## Equus caballus Dolichyl-diphosphooligosaccharide--protein glycosyltransferase subunit 2 (RPN2)

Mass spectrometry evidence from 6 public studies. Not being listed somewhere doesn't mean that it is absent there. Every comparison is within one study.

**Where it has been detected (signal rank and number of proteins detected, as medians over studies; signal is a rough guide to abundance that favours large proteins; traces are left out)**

myofibroblasts	rank 280 of 3200 (1 study)
deep digital flexor tendon	rank 700 of 3900 (1 study)
common digital extensor tendon	rank 730 of 3800 (1 study)
superficial digital flexor tendon	rank 870 of 4600 (1 study)
dental pulp	rank 480 of 880 (1 study)
left ventricle	rank 1100 of 4500 (1 study)
right ventricle	rank 1200 of 4600 (1 study)
right atrium	rank 1400 of 3900 (2 studies, 880 to 1900)
left atrium	rank 1400 of 3800 (2 studies, 1000 to 1700)
articular cartilage	rank 1200 of 3000 (1 study)